== Cricetulus griseus I79_003235 (DnaJ-like subfamily C member 13) ==

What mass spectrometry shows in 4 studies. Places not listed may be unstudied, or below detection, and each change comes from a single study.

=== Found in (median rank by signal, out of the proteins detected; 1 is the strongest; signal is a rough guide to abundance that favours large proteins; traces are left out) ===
* CHO-K1GS cells: rank 1700 of 4700 (1 study)
* CHO-K1 cells: rank 2100 of 4400 (3 studies, 2100 to 2300)

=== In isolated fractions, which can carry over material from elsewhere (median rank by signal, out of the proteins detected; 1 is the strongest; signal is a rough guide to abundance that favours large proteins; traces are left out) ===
* CHO cells, subcellular fractions pooled: rank 1200 of 4600 (1 study)